== Rhodotorula toruloides RHTO_07869, Protein arginine N-methyltransferase 3 ==

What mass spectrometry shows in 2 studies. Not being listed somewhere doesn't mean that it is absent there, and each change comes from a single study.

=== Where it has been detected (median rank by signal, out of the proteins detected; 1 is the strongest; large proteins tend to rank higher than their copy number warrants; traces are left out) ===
- cultured cells: #1000 of 3000 (2 studies, 870 to 1200)

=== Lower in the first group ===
- Rhodotorula toruloides cells grown on xylose in batch bioreactors | 120 h stationary phase vs 48 h exponential phase | 2.1× (n=3)
- Rhodotorula toruloides cells grown on xylose in batch bioreactors | 168 h late stationary phase vs 48 h exponential phase | 2.5× (n=3)